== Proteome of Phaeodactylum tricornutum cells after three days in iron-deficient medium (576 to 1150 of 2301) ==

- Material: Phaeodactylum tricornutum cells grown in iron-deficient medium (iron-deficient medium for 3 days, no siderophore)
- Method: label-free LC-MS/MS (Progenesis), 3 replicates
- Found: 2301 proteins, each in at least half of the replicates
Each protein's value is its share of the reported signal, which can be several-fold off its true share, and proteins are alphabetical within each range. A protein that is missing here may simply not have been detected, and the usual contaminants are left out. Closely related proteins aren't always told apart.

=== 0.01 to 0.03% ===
photosystem I assembly protein ycf4 (118410973); iron-sulfur cluster formation ABC transporter ATP-binding subunit (118411025); 50S ribosomal protein L20 (118411036); 50S ribosomal protein L27 (118411044); 30S ribosomal protein S16 (118411051); 50S ribosomal protein L16 (118411066); 50S ribosomal protein L14 (118411069); 50S ribosomal protein L24 (118411070); 30S ribosomal protein S11 (118411079); 50S ribosomal protein L13 (118411081); 30S ribosomal protein S12 (118411084); 30S ribosomal protein S6 (118411090); predicted protein (219109501); cytosolic aldolase (219109531); predicted protein (219109539); predicted protein (219109571); predicted protein (219109688); xanthine/uracil permease (219109739); predicted protein (219109834); zeta-carotene desaturase (219109864); nucleoside diphosphate kinase 1 (219109896); predicted protein (219109929); predicted protein (219110006); predicted protein (219110008); predicted protein (219110129); predicted protein (219110169).
predicted protein (219110171); regulatory proteasome non-atpase subunit 5 (219110187); predicted protein (219110217); predicted protein (219110221); CRTISO5 carotenoid isomerase 5,phytoene dehydrogenase-related protein (219110223); predicted protein (219110277); predicted protein (219110339); predicted protein (219110387); predicted protein (219110517); 3-deoxy-7-phosphoheptulonate synthase (219110605); predicted protein (219110645); dihydrolipoamide acetyltransferase (219110817); predicted protein (219110861); predicted protein (219110893); predicted protein (219110917); predicted protein (219110929); predicted protein (219110937); regulatory proteasome non-atpase subunit 3 (219110997); predicted protein (219111009); predicted protein (219111105); predicted protein (219111231); predicted protein (219111247); calcyclin-binding protein (219111305); predicted protein (219111391); nucleoside diphosphate kinase 3 (219111569); predicted protein (219111653).
predicted protein (219111761); predicted protein (219111789); predicted protein (219111891); triosephosphate isomerase (219111901); predicted protein (219111935); copine 1 (219111957); predicted protein (219112053); predicted protein (219112209); predicted protein (219112225); adenylosuccinate lyase (219112311); chorismate synthase (219112363); predicted protein (219112401); predicted protein (219112511); predicted protein (219112527); 3-phosphoshikimate 1-carboxyvinyltransferase (219112561); predicted protein (219112643); predicted protein (219112699); predicted protein (219112715); predicted protein (219112977); predicted protein (219113063); predicted protein (219113125); predicted protein (219113187); predicted protein (219113211); predicted protein (219113251); short chain acyl-coenzyme A dehydrogenase (219113303); predicted protein (219113329).
predicted protein (219113349); predicted protein (219113419); predicted protein (219113513); predicted protein (219113533); predicted protein (219113599); predicted protein (219113601); predicted protein (219113709); predicted protein (219113787); succinate dehydrogenase flavoprotein (219113829); predicted protein (219113851); 3R-hydroxyacyl-[acyl carrier protein] dehydrase (219113936); 2-phosphoglycolate phosphatase (219114020); predicted protein (219114205); MPDC mevalonate diphosphate decarboxylase (219114256); predicted protein (219114270); predicted protein (219114298); predicted protein (219114405); GrpE protein, HSP90 cofactor, chloroplast targeted (219114500); predicted protein (219114575); predicted protein (219114683); predicted protein (219114783); predicted protein (219114869); predicted protein (219114967); predicted protein (219114973); predicted protein (219115017); predicted protein (219115025).
predicted protein (219115081); predicted protein (219115093); predicted protein (219115105); 4-diphosphocytidyl-2c-methyl-d-erythritol kinase (219115135); predicted protein (219115403); predicted protein (219115451); predicted protein (219115481); farnesyltranstransferase (219115519); predicted protein (219115549); gelosin/severin like protein (219115621); violaxanthin deepoxidase (219115695); predicted protein (219115800); predicted protein (219115878); predicted protein (219115890); predicted protein (219115922); ubiquitin-like protein (219116054); cytochrome P450 (219116070); predicted protein (219116096); predicted protein (219116116); predicted protein (219116144); predicted protein (219116154); predicted protein (219116180); predicted protein (219116196); predicted protein (219116266); predicted protein (219116286); predicted protein (219116356).
predicted protein (219116370); predicted protein (219116382); predicted protein (219116430); predicted protein (219116474); 1-hydroxy-2-methyl-2-(E)-butenyl-4-diphosphate synthase (219116532); predicted protein (219116538); predicted protein (219116562); predicted protein (219116693); predicted protein (219116749); predicted protein (219116855); predicted protein (219116931); predicted protein (219116973); predicted protein (219117083); predicted protein (219117109); predicted protein (219117307); predicted protein (219117317); predicted protein (219117515); regulatory proteasome non-atpase subunit 9 (219117521); predicted protein (219117527); predicted protein (219117558); predicted protein (219117583); predicted protein (219117595); predicted protein (219117604); predicted protein (219117631); predicted protein (219117700); predicted protein (219117777).
predicted protein (219117969); predicted protein (219118013); predicted protein (219118080); predicted protein (219118113); predicted protein (219118219); predicted protein (219118242); predicted protein (219118282); atp-citrate synthase (219118523); predicted protein (219118641); predicted protein (219118652); predicted protein (219118668); predicted protein (219118687); predicted protein (219118758); precursor of dehydrogenase pyruvate dehydrogenase E1 component beta subunit (219118825); predicted protein (219118995); glutathione reductase (219119111); predicted protein (219119252); predicted protein (219119347); predicted protein (219119353); predicted protein (219119443); predicted protein (219119518); small ubiquitin-like modifier (219119533); predicted protein (219119564); predicted protein (219119568); ligase succinate-coa ligase (219119890); predicted protein (219119898).
predicted protein (219119917); predicted protein (219119962); glutathione peroxidase (219119981); predicted protein (219120062); predicted protein (219120111); predicted protein (219120242); predicted protein (219120274); predicted protein (219120335); predicted protein (219120377); predicted protein (219120398); predicted protein (219120710); predicted protein (219120752); beta-ketoacyl-CoA thiolase (219120775); predicted protein (219120825); predicted protein (219120845); predicted protein (219120853); predicted protein (219120871); predicted protein (219120919); predicted protein (219120923); predicted protein (219120957); predicted protein (219120959); predicted protein (219121065); predicted protein (219121071); predicted protein (219121090); protoporphyrin IX magnesium chelatase, subunit H (219121210); proteasome subunit alpha (219121310).
predicted protein (219121399); G6PDH/6PGDH fusion protein (219121442); predicted protein (219121650); predicted protein (219121881); predicted protein (219121906); predicted protein (219121940); predicted protein (219121977); regulatory proteasome non-atpase subunit 1 (219122058); predicted protein (219122060); nucleoside diphosphate kinase 2 (219122196); predicted protein (219122207); predicted protein (219122225); 3-oxoacyl-[acyl-carrier-protein] synthase (219122229); regulatory proteasome non-atpase subunit 6 (219122301); predicted protein (219122370); predicted protein (219122420); predicted protein (219122578); predicted protein (219122591); predicted protein (219122654); predicted protein (219122855); predicted protein (219123087); phosphomannose mutase (219123104); predicted protein (219123115); predicted protein (219123145); tocopherol cyclase (219123195); ubiquitin-activating enzyme E1, protein 2 (219123337).
predicted protein (219123449); predicted protein (219123516); G protein beta subunit (219123650); predicted protein (219123697); predicted protein (219123724); actin/actin like protein (219123833); predicted protein (219123872); predicted protein (219123907); proliferating cell nuclear antigen (219123915); predicted protein (219123921); predicted protein (219123940); predicted protein (219124147); predicted protein (219124187); predicted protein (219124287); predicted protein (219124387); predicted protein (219124466); predicted protein (219124678); predicted protein (219124705); predicted protein (219124753); predicted protein (219125389); predicted protein (219125499); glutathione peroxidase domain-containing protein (219125671); predicted protein (219125718); predicted protein (219125793); ubiquitin conjugating enzyme E2 (219125799); predicted protein (219126049).
predicted protein (219126070); predicted protein (219126091); predicted protein (219126095); predicted protein (219126187); glucokinase (219126387); predicted protein (219126393); predicted protein (219126584); predicted protein (219126813); predicted protein (219126854); predicted protein (219127011); acetate-coa, ligase (219127065); aspartate transaminase (219127260); pds-like3, phytoene desaturase-like protein (219127311); predicted protein (219127327); predicted protein (219127406); fomate-tetrahydrofolate ligase (219127483); predicted protein (219127513); predicted protein (219127533); predicted protein (219127577); predicted protein (219127608); predicted protein (219127781); predicted protein (219127921); predicted protein (219127934); predicted protein (219128084); predicted protein (219128109); nucleotide transporter 1 (219128124).
predicted protein (219128198); predicted protein (219128200); alanine glyoxylate aminotransferase (219128218); uroporphyrinogen decarboxylase (219128227); kinase pyruvate kinase (219128273); precursor of carboxylase pyruvate carboxylase (219128321); predicted protein (219128442); methionine synthase (219128523); predicted protein (219128768); predicted protein (219128900); phospholipid scramblase (219128914); predicted protein (219128979); predicted protein (219129089); predicted protein (219129100); predicted protein (219129127); protein heat shock protein (219129229); predicted protein (219129252); predicted protein (219129357); predicted protein (219129384); predicted protein (219129405); predicted protein (219129455); predicted protein (219129505); predicted protein (219129555); predicted protein (219129908); predicted protein (219129918); predicted protein (219129954).
spermine/spermidine synthase (219130033); predicted protein (219130261); predicted protein (219130410); predicted protein (219130442); P3A, P type ATPase (219130548); predicted protein (219130551); predicted protein (219130603); translocator of the inner chloroplast envelope membrane 110k (219130661); predicted protein (219130672); predicted protein (219130717); predicted protein (219130738); predicted protein (219130753); predicted protein (219130786); predicted protein (219130938); cytochrome oxidase subunit I (324309727); nad7 gene product (mitochondrion) (383930524); nad5 gene product (mitochondrion) (383930549); pyruvate kinase (52547712).

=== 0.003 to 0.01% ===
30S ribosomal protein S19 (118411062); delta-6-elongase (146289941); predicted protein (219109527); predicted protein (219109595); predicted protein (219109727); predicted protein (219109775); predicted protein (219109898); predicted protein (219109963); predicted protein (219110001); predicted protein (219110034); predicted protein (219110074); predicted protein (219110091); predicted protein (219110111); nucleosome assembly protein (219110227); predicted protein (219110251); predicted protein (219110299); predicted protein (219110333); predicted protein (219110337).
predicted protein (219110343); predicted protein (219110403); predicted protein (219110479); predicted protein (219110531); nuclear-encoded-like protein of plastid sec (219110735); predicted protein (219110777); predicted protein (219110785); predicted protein (219110941); predicted protein (219111017); predicted protein (219111101); 2-phosphoglycerate dehydratase (219111167); glutamate-trna ligase (219111197); predicted protein (219111229); predicted protein (219111325); predicted protein (219111331); predicted protein (219111483); predicted protein (219111501); predicted protein (219111551).
predicted protein (219111563); predicted protein (219111575); predicted protein (219111869); predicted protein (219111937); predicted protein (219112073); regulatory proteasome non-atpase subunit 7 (219112081); phytanoyl-coa dioxygenase (219112111); predicted protein (219112261); predicted protein (219112315); predicted protein (219112327); predicted protein (219112369); nucleotide transporter 5 (219112531); predicted protein (219112631); predicted protein (219112669); predicted protein (219112725); predicted protein (219112735); predicted protein (219112747); predicted protein (219112865).
regulatory proteasome non-atpase subunit 10 (219113009); predicted protein (219113059); actin related protein (219113145); predicted protein (219113509); predicted protein (219113527); predicted protein (219113559); predicted protein (219113577); predicted protein (219113669); glutathione synthase. glutathione synthetase. GSH synthetase (219113797); predicted protein (219113849); predicted protein (219113963); predicted protein (219113982); predicted protein (219114056); predicted protein (219114096); predicted protein (219114209); predicted protein (219114343); predicted protein (219114357); predicted protein (219114449).
predicted protein (219114827); predicted protein (219114845); metalloprotease (219115211); magnesium-protoporphyrin IX methyltransferase (219115329); predicted protein (219115359); predicted protein (219115371); predicted protein (219115439); predicted protein (219115471); predicted protein (219115523); predicted protein (219115575); predicted protein (219115701); predicted protein (219115755); predicted protein (219115769); predicted protein (219115898); predicted protein (219116028); predicted protein (219116218); predicted protein (219116490); predicted protein (219116514).
predicted protein (219116781); predicted protein (219116893); glyceraldehyde-3-phosphate dehydrogenase (219116961); predicted protein (219116967); beta ketoacyl-coa synthase (219117167); chaperone, dnaj-like protein (219117379); predicted protein (219117702); predicted protein (219117793); predicted protein (219117839); predicted protein (219117842); predicted protein (219117919); predicted protein (219118050); predicted protein (219118149); predicted protein (219118184); coronin like protein (219118192); 2-hydroxyacid dehydrogenase (219118213); predicted protein (219118249); predicted protein (219118259).
predicted protein (219118284); predicted protein (219118294); kinase pyruvate kinase 4a (219118746); predicted protein (219118903); predicted protein (219118989); predicted protein (219119079); predicted protein (219119173); lactyolglutathione lyase (219119339); predicted protein (219119401); predicted protein (219119420); predicted protein (219119431); predicted protein (219119460); predicted protein (219119470); predicted protein (219119476); predicted protein (219119814); predicted protein (219119912); predicted protein (219119945); predicted protein (219120085).
predicted protein (219120261); predicted protein (219120339); predicted protein (219120402); predicted protein (219120417); predicted protein (219120454); predicted protein (219120544); Tic22 protein (219120571); predicted protein (219120640); predicted protein (219120715); predicted protein (219120746); predicted protein (219120875); predicted protein (219121098); predicted protein (219121222); predicted protein (219121664); histone deacetylase 1 isoform (219121958); predicted protein (219122345); predicted protein (219122358); predicted protein (219122445).
predicted protein (219122468); predicted protein (219122474); predicted protein (219122678); predicted protein (219122769); predicted protein (219122901); predicted protein (219122935); predicted protein (219123162); predicted protein (219123164); predicted protein (219123414); predicted protein (219123843); predicted protein (219123909); replication protein a large 70 kD subunit (219123923); predicted protein (219123980); predicted protein (219124045); predicted protein (219124070); predicted protein (219124097); predicted protein (219124239); carnitine o-acetyltransferase (219124371).
predicted protein (219124385); predicted protein (219124408); isocitrate dehydrogenase (219124414); metacaspase (219124454); predicted protein (219124730); predicted protein (219124732); galactokinase (219124778); metacaspase (219124847); hypothetical protein with heme peroxidase domain (219124930); predicted protein (219124986); predicted protein (219125106); predicted protein (219125152); predicted protein (219125194); glutamine-fructose-6-phosphate transaminase (219125282); predicted protein (219125320); predicted protein (219125635); predicted protein (219125646); predicted protein (219125706).
predicted protein (219125727); predicted protein (219125801); predicted protein (219125940); ferric reductase (219125959); bifunctional trehalose-6-phosphate synthase (219125990); predicted protein (219126132); predicted protein (219126372); predicted protein (219126477); early-response-to-dehydration protein (219126479); predicted protein (219126571); predicted protein (219126582); predicted protein (219126694); predicted protein (219127104); predicted protein (219127225); precursor of carboxylase pyruvate carboxylase (219127362); predicted protein (219127383); tyrosinase (219127618); predicted protein (219127632).
precursor of dehydrogenase pyruvate dehydrogenase E1 component alpha subunit (219127645); predicted protein (219127681); predicted protein (219127942); predicted protein (219128078); predicted protein (219128111); ferredoxin-dependent glutamate synthase, fusion of large and small subunits (219128141); predicted protein (219128204); predicted protein (219128340); predicted protein (219128352); predicted protein (219128559); predicted protein (219128586); predicted protein (219128753); predicted protein (219128872); predicted protein (219129021); pyrroline-5-carboxylate reductase (219129043); predicted protein (219129045); predicted protein (219129068); protein fucoxanthin chlorophyll protein (219129163).
predicted protein (219129315); predicted protein (219129317); glutamyl-trna synthase (219129351); predicted protein (219129430); predicted protein (219129447); predicted protein (219129474); predicted protein (219129476); predicted protein (219129507); predicted protein (219129509); predicted protein (219129532); predicted protein (219129541); predicted protein (219129625); predicted protein (219129822); predicted protein (219129841); predicted protein (219130342); oligosaccharyl transferase (219130427); predicted protein (219130438); predicted protein (219130523).
predicted protein (219130667); predicted protein (219130669); nad-dependent epimerase/dehydratase (219130674); phosphoglycerate mutase (219130690); predicted protein (219130721); predicted protein (219130728); predicted protein (219130830); carbamate kinase (219130864); nad9-rps14 gene product (mitochondrion) (383930525); atp6 gene product (mitochondrion) (383930526); nad11-a gene product (mitochondrion) (383930546).